Title: IVNS1ABP (BTB domain-containing protein) in Bos taurus

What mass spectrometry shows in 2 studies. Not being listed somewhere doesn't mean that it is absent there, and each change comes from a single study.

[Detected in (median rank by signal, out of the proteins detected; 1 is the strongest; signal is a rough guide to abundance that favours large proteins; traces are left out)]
  myoblasts; rank 870 of 4800 (1 study)

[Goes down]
  conventional differentiation medium vs undifferentiated myoblasts in myoblast medium, in primary bovine myoblast lines derived from skeletal muscle and expanded in culture: 2.6x (n=2)

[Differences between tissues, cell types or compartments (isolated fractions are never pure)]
  outer cortex region 1 vs outer cortex region 2, in soluble fraction of lens cortex fiber cells from bovine lenses: 40x higher (n=4)